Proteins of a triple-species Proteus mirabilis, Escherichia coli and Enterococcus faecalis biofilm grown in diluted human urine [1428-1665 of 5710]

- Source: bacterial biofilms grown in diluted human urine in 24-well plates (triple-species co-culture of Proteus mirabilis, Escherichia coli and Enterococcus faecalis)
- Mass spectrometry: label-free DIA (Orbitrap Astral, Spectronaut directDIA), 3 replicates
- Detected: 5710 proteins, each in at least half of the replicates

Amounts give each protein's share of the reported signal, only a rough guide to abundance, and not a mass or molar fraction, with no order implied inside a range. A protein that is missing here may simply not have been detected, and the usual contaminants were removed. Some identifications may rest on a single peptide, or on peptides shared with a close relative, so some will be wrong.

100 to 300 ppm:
- aroQ – 3-dehydroquinate dehydratase from Proteus mirabilis
- carB – Carbamoyl phosphate synthase large chain from Escherichia coli
- glmS – Glutamine--fructose-6-phosphate aminotransferase [isomerizing] from Escherichia coli
- gpt – Xanthine-guanine phosphoribosyltransferase from Proteus mirabilis
- hisF – Imidazole glycerol phosphate synthase subunit HisF from Proteus mirabilis
- prfB – Peptide chain release factor 2 from Proteus mirabilis
- rph – Ribonuclease PH from Proteus mirabilis
- WP_000158159.1 – YaiI/YqxD family protein
- WP_000228937.1 – G/U mismatch-specific DNA glycosylase
- WP_000256450.1 – 30S ribosomal protein S16
- WP_000493948.1 – riboflavin synthase
- WP_000789507.1 – NADH-quinone oxidoreductase subunit NuoF
- WP_000790168.1 – translation elongation factor 4
- WP_000798871.1 – radiation resistance protein YbgI
- WP_000969372.1 – peptidylprolyl isomerase
- WP_001031530.1 – YciN family protein
- WP_001118464.1 – molecular chaperone DnaJ
- WP_001160187.1 – CDP-diacylglycerol--glycerol-3-phosphate 3-phosphatidyltransferase
- WP_001192980.1 – fumarate reductase (quinol) flavoprotein subunit
- WP_001293344.1 – HslU--HslV peptidase ATPase subunit
- WP_001295500.1 – protein YebF
- WP_001295575.1 – L-threonylcarbamoyladenylate synthase
- WP_001298241.1 – selenide, water dikinase SelD
- WP_001304738.1 – enterotoxin
- WP_001529058.1 – alpha/beta hydrolase
- WP_002355662.1 – multidrug ABC transporter ATP-binding protein/permease ErfC
- WP_002356687.1 – pyruvate carboxylase
- WP_002356797.1 – hypothetical protein
- WP_002356974.1 – cytochrome ubiquinol oxidase subunit I
- WP_002365358.1 – oligopeptide ABC transporter permease Opp2C
- WP_002413645.1
- WP_004242567.1 – DUF1480 family protein
- WP_004243251.1 – UTP--glucose-1-phosphate uridylyltransferase GalU
- WP_004243574.1 – YlaC family protein
- WP_004243693.1 – NADH-quinone oxidoreductase subunit NuoE
- WP_004243726.1 – NUDIX hydrolase YfcD
- WP_004244003.1 – hypothetical protein
- WP_004244182.1 – linear amide C-N hydrolase
- WP_004245025.1 – FTR1 family protein
- WP_004246240.1 – preprotein translocase subunit SecG
- WP_004246712.1 – iron chelate uptake ABC transporter family permease subunit
- WP_004246875.1 – phosphoribulokinase
- WP_004247552.1 – cell division protein CpoB
- WP_004247592.1 – outer membrane assembly protein AsmA
- WP_004247653.1 – type VI secretion system contractile sheath small subunit
- WP_004248647.1 – Cys-tRNA(Pro)/Cys-tRNA(Cys) deacylase YbaK
- WP_004249106.1 – ribosome biogenesis GTP-binding protein YihA/YsxC
- WP_004250688.1 – TIGR01777 family oxidoreductase
- WP_012367467.1 – bifunctional diaminohydroxyphosphoribosylaminopyrimidine deaminase/5-amino-6-(5-phosphoribosylamino)uracil reductase RibD
- WP_012368495.1
- WP_012368792.1 – acetyl-CoA C-acyltransferase FadA
- WP_012368858.1 – murein transglycosylase
- WP_036896103.1 – YciN family protein

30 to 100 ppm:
- anmK – Anhydro-N-acetylmuramic acid kinase
- arnC – Undecaprenyl-phosphate 4-deoxy-4-formamido-L-arabinose transferase
- atpC – ATP synthase epsilon chain
- fabZ – 3-hydroxyacyl-[acyl-carrier-protein] dehydratase FabZ
- fadR – Fatty acid metabolism regulator protein
- gmhB – D-glycero-beta-D-manno-heptose-1,7-bisphosphate 7-phosphatase from Escherichia coli
- ispH – 4-hydroxy-3-methylbut-2-enyl diphosphate reductase
- kbaZ – D-tagatose-1,6-bisphosphate aldolase subunit KbaZ from Escherichia coli
- lacZ – Beta-galactosidase from Escherichia coli
- maeA – NAD-dependent malic enzyme from Escherichia coli
- menD – 2-succinyl-5-enolpyruvyl-6-hydroxy-3-cyclohexene-1-carboxylate synthase
- mraY – Phospho-N-acetylmuramoyl-pentapeptide-transferase
- mraZ – Transcriptional regulator MraZ
- murC – UDP-N-acetylmuramate--L-alanine ligase
- nanA1 – N-acetylneuraminate lyase 1 from Escherichia coli
- nqrD – Na(+)-translocating NADH-quinone reductase subunit D
- nrdR – Transcriptional repressor NrdR
- pdxB – Erythronate-4-phosphate dehydrogenase
- pyrD – Dihydroorotate dehydrogenase (quinone)
- pyrE – Orotate phosphoribosyltransferase
- recR – Recombination protein RecR
- rplW – Large ribosomal subunit protein uL23
- rplY – Large ribosomal subunit protein bL25
- rraB – Regulator of ribonuclease activity B
- sstT – Serine/threonine transporter SstT
- tgt – Queuine tRNA-ribosyltransferase
- WP_000078058.1 – 6-phosphogluconate phosphatase
- WP_000082846.1 – 2-isopropylmalate synthase
- WP_000108172.1 – monothiol glutaredoxin 4
- WP_000114984.1 – peptide deformylase
- WP_000125016.1 – (d)CMP kinase
- WP_000209826.1 – NAD(P)H-flavin reductase
- WP_000290576.1 – Slp family lipoprotein YeaY
- WP_000337076.1 – asparagine synthase B
- WP_000347672.1 – 2,3-dihydro-2,3-dihydroxybenzoate dehydrogenase EntA
- WP_000386733.1 – NADH-quinone oxidoreductase subunit NuoB
- WP_000431376.1 – RNA chaperone ProQ
- WP_000443690.1 – NAD-dependent DNA ligase LigA
- WP_000486943.1 – aromatic amino acid transaminase
- WP_000500991.1
- WP_000527849.1
- WP_000558209.1 – DUF4156 domain-containing protein
- WP_000593994.1 – methionine ABC transporter ATP-binding protein MetN
- WP_000717694.1 – nitrogen regulatory protein P-II
- WP_000725344.1 – thiol:disulfide interchange protein DsbA
- WP_000737271.1 – porin OmpC
- WP_000754733.1 – SDR family oxidoreductase
- WP_000765756.1 – glutathione transferase GstA
- WP_000769307.1 – DUF1471 family protein YdgH
- WP_000779093.1 – glycerophosphodiester phosphodiesterase
- WP_000784342.1 – YbgS-like family protein
- WP_000801125.1 – transcription antitermination factor NusB
- WP_000805462.1 – 3-methyl-2-oxobutanoate hydroxymethyltransferase
- WP_000808349.1 – L-fuculokinase
- WP_000827407.1 – ribonuclease E
- WP_000941942.1 – pyrimidine/purine nucleoside phosphorylase
- WP_000948732.1 – glycerol-3-phosphate transporter
- WP_000961959.1 – anaerobic C4-dicarboxylate transporter DcuA
- WP_000998695.1 – gluconate 5-dehydrogenase
- WP_000999817.1 – sugar kinase
- WP_001019923.1 – YagU family protein
- WP_001029106.1 – L-methionine (R)-S-oxide reductase
- WP_001092082.1 – D-alanyl-D-alanine carboxypeptidase DacA
- WP_001117001.1 – RNA polymerase-associated protein RapA
- WP_001148908.1 – OsmC family protein
- WP_001162189.1 – metalloprotease PmbA
- WP_001188520.1 – transcriptional regulator
- WP_001192278.1 – 3-deoxy-7-phosphoheptulonate synthase
- WP_001217338.1 – GMP reductase
- WP_001234311.1 – Fe2+-enterobactin ABC transporter substrate-binding protein
- WP_001239436.1 – cytochrome o ubiquinol oxidase subunit II
- WP_001243437.1 – small heat shock chaperone IbpA
- WP_001262188.1 – DNA-binding transcriptional regulator KdgR
- WP_001265481.1 – two-component system response regulator PhoP
- WP_001286823.1 – isoleucine--tRNA ligase
- WP_001295270.1 – Z-ring associated protein ZapG
- WP_001296291.1 – ribosome biogenesis GTPase Der
- WP_001296518.1 – D-xylose ABC transporter substrate-binding protein
- WP_001298010.1 – DNA topoisomerase (ATP-hydrolyzing) subunit B
- WP_001298661.1 – Re/Si-specific NAD(P)(+) transhydrogenase subunit alpha
- WP_001304428.1 – nitrate transporter NarK
- WP_001305134.1 – outer membrane lipid asymmetry maintenance protein MlaD
- WP_001306174.1 – hypothetical protein
- WP_001313620.1 – porphobilinogen synthase
- WP_001336900.1 – isochorismate synthase EntC
- WP_001443145.1 – arabinose ABC transporter substrate-binding protein AraF
- WP_002355183.1 – 6-phospho-beta-glucosidase
- WP_002355902.1 – YggT family protein
- WP_002355922.1 – GNAT family N-acetyltransferase
- WP_002356258.1 – S1 domain-containing RNA-binding protein
- WP_002356371.1 – stage 0 sporulation family protein
- WP_002356477.1 – transcriptional regulator SpxA
- WP_002357302.1 – phosphate ABC transporter ATP-binding protein PstB
- WP_002363168.1 – hemolysin family protein
- WP_002365359.1 – oligopeptide ABC transporter ATP-binding protein Opp2D
- WP_002365382.1 – CDP-diacylglycerol--glycerol-3-phosphate 3-phosphatidyltransferase
- WP_002381323.1 – multidrug efflux MFS transporter
- WP_002389274.1 – hypothetical protein
- WP_002413548.1
- WP_002413814.1
- WP_002413820.1
- WP_004242568.1 – MlaD family protein
- WP_004243093.1 – transcriptional regulator TyrR
- WP_004243145.1 – riboflavin synthase
- WP_004243188.1 – siderophore-interacting protein
- WP_004243201.1 – hypothetical protein
- WP_004243216.1 – betaine-aldehyde dehydrogenase
- WP_004243294.1 – glutamine amidotransferase
- WP_004243437.1 – polyphosphate kinase 1
- WP_004244048.1 – cell division protein ZapA
- WP_004244320.1 – Dyp-type peroxidase
- WP_004244441.1 – nicotinamide riboside transporter PnuC
- WP_004244559.1 – ATP-dependent Clp protease ATP-binding subunit ClpA
- WP_004244575.1 – pyruvate formate lyase 1-activating protein
- WP_004244838.1 – membrane-bound lytic murein transglycosylase MltC
- WP_004245012.1 – ferric ABC transporter ATP-binding protein
- WP_004245072.1 – efflux RND transporter permease subunit
- WP_004245208.1 – bifunctional riboflavin kinase/FAD synthetase
- WP_004245322.1 – metalloprotease TldD
- WP_004245342.1 – DNA-binding transcriptional regulator Fis
- WP_004245528.1 – helix-turn-helix domain-containing protein
- WP_004245665.1
- WP_004245888.1 – spermidine/putrescine ABC transporter permease PotC
- WP_004245896.1 – replicative DNA helicase
- WP_004245944.1 – hypothetical protein
- WP_004246049.1 – ribosome silencing factor
- WP_004246309.1 – archaetidylserine decarboxylase
- WP_004246449.1 – tRNA (uridine(34)/cytosine(34)/5-carboxymethylaminomethyluridine(34)-2'-O)-methyltransferase TrmL
- WP_004246669.1 – common pilus major fimbrillin subunit EcpA
- WP_004246710.1 – ATP-binding cassette domain-containing protein
- WP_004247079.1 – 23S rRNA accumulation protein YceD
- WP_004247085.1 – 3-oxoacyl-ACP reductase FabG
- WP_004247101.1 – NAD(P)/FAD-dependent oxidoreductase
- WP_004247593.1 – anaerobic C4-dicarboxylate transporter DcuC
- WP_004247634.1 – chromosome partition protein MukE
- WP_004247972.1 – lipoprotein
- WP_004248437.1 – Fe-S cluster assembly transcriptional regulator IscR
- WP_004248702.1 – hypothetical protein
- WP_004248889.1 – glycerophosphoryl diester phosphodiesterase
- WP_004248914.1 – metalloprotease PmbA
- WP_004249014.1 – cold-shock protein
- WP_004249056.1 – DUF488 family protein
- WP_004249153.1 – hypothetical protein
- WP_004249271.1 – molecular chaperone
- WP_004249303.1 – nucleotidyl transferase AbiEii/AbiGii toxin family protein
- WP_004249546.1 – ribokinase
- WP_004249659.1 – iron donor protein CyaY
- WP_004250835.1 – M15 family metallopeptidase
- WP_004252226.1 – S-formylglutathione hydrolase
- WP_004252479.1 – hydroxyacylglutathione hydrolase
- WP_004252510.1 – iron ABC transporter permease
- WP_004253037.1 – N-acetylmuramoyl-L-alanine amidase
- WP_012367447.1
- WP_012367579.1 – GntR family transcriptional regulator
- WP_012367583.1
- WP_012367614.1 – hypothetical protein
- WP_012367640.1
- WP_012367666.1
- WP_012367691.1
- WP_012367692.1 – histidinol dehydrogenase
- WP_012367766.1
- WP_012367816.1 – SDR family oxidoreductase
- WP_012367836.1 – lipid IV(A) 4-amino-4-deoxy-L-arabinosyltransferase
- WP_012367838.1
- WP_012368134.1
- WP_012368235.1
- WP_012368269.1
- WP_012368302.1
- WP_012368329.1 – TIGR04211 family SH3 domain-containing protein
- WP_012368392.1 – DNA methyltransferase
- WP_012368413.1
- WP_012368457.1
- WP_012368489.1 – tRNA dihydrouridine(20/20a) synthase DusA
- WP_012368571.1
- WP_012368666.1
- WP_012368671.1
- WP_012368819.1
- WP_012368820.1
- WP_012368836.1 – lipid asymmetry maintenance protein MlaB
- WP_012368840.1
- WP_012368894.1 – type II toxin-antitoxin system Phd/YefM family antitoxin
- WP_014524976.1
- WP_020803325.1 – replication initiation protein
- WP_041707114.1
- WP_086935843.1